Caenorhabditis elegans set-26 Histone-lysine N-methyltransferase set-26

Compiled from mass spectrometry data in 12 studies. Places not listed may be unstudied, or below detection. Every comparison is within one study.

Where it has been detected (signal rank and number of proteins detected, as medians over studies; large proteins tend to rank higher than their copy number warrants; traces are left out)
whole organism — #2500 of 5100 (3 studies, 1600 to 3000)
L4 larva — #2700 of 6000 (1 study)
whole animal — #2700 of 5000 (3 studies, 2500 to 3000)
young adult — #3100 of 5400 (1 study)

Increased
whole L1 larvae of Caenorhabditis elegans (wild type N2); UV-B (60 mJ/cm2, 6 h) vs mock treatment: 1.8x (n=5)
whole Caenorhabditis elegans worms; ufd-3 mutant vs wild type: 3.1x (n=3)
insoluble fraction of lysate from non-synchronized hsp-17 deletion Caenorhabditis elegans heated at 37 °C; added Hsp16.2 vs no added chaperone: 3.4x (n=4)
whole adult C. elegans worms; day 5 vs day 1 of adulthood, wild type: 1.8x (n=4)
whole adult C. elegans worms; day 15 vs day 1 of adulthood, wild type: 1.9x (n=4)

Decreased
insoluble fraction of lysate from non-synchronized hsp-17 deletion Caenorhabditis elegans heated at 37 °C; added Sip1 vs no added chaperone: 4.8x (n=4)

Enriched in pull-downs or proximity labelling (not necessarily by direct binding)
streptavidin pull-downs of biotinylated proteins from whole Caenorhabditis elegans animals; DAF-16::TurboID pull-down in daf-2(e1370) vs control line pull-down: 55x (n=3)
streptavidin pull-downs from Caenorhabditis elegans worms; UFD-3 TurboID pull-down vs no TurboID control: 4.5x (n=3)